**Large ribosomal subunit protein mL44 (Mrpl44), Rattus norvegicus**

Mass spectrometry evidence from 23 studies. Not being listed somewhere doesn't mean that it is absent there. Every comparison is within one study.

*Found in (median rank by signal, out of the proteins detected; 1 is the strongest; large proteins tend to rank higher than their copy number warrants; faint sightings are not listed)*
  left ventricle; rank 1500 of 5400 (1 study)
  right ventricle; rank 1700 of 5300 (1 study)
  primitive heart tube; rank 2100 of 7100 (1 study)
  heart primordium; rank 2200 of 7200 (1 study)
  heart left ventricle; rank 1500 of 3300 (3 studies, 1400 to 1700)
  kidney tubules; rank 2100 of 5900 (1 study)
  heart; rank 2100 of 5700 (2 studies, 1800 to 2400)
  left atrium; rank 2200 of 5600 (1 study)
  right atrium; rank 2300 of 5700 (1 study)
  glomerulus; rank 2500 of 6200 (1 study)
  skeletal muscle; rank 1900 of 3400 (1 study)
  R28 cells; rank 2200 of 4200 (1 study)
  kidney; rank 2700 of 6500 (2 studies, 2300 to 3100)
  NR8383 cells; rank 2700 of 6000 (1 study)
  INS-1E cells; rank 3800 of 10000 (1 study)
  cultured neuronal cells; rank 3000 of 6300 (1 study)
  INS-1 cells; rank 2800 of 5000 (1 study)
  atrial cardiomyocytes; rank 2700 of 4400 (1 study)
  frontal cortex; rank 3600 of 6700 (1 study)
  cardiomyocytes; rank 3500 of 5500 (1 study)
  testis; rank 3600 of 5600 (1 study)
  neurointermediate lobe of pituitary; rank 4100 of 7000 (1 study)
  hippocampus; rank 4800 of 8500 (2 studies, 4300 to 5400)
  bone marrow mesenchymal stromal cells; rank 4900 of 7300 (1 study)

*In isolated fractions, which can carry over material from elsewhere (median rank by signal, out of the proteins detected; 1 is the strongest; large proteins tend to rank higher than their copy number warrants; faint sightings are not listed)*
  INS-1E cells, membranes; rank 2000 of 9300 (1 study)
  L6 myoblasts, membranes; rank 1800 of 6200 (1 study)

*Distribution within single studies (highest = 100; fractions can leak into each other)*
  left ventricle 100, right ventricle 73, right atrium 38, left atrium 35
  skeletal muscle 100, kidney 69, testis 31, lung 27
  fractions of INS-1E cells: membranes 100, whole 41, nucleus 40, cytoplasm 2

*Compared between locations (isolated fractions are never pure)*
  Rattus norvegicus INS-1E cells | cytoplasm vs total lysate | 25-fold lower (n=3)
  Rattus norvegicus INS-1E cells | membrane fraction vs total lysate | 2-fold higher (n=3)
  heart tissue of rats | left atrium vs left ventricle | 2.4-fold lower (n=3)
  Rattus norvegicus | lung vs kidney | 2.7-fold lower (n=4)
  heart tissue of rats | right atrium vs right ventricle | 1.8-fold lower (n=3)
  Rattus norvegicus | testis vs kidney | 2.1-fold lower (n=4)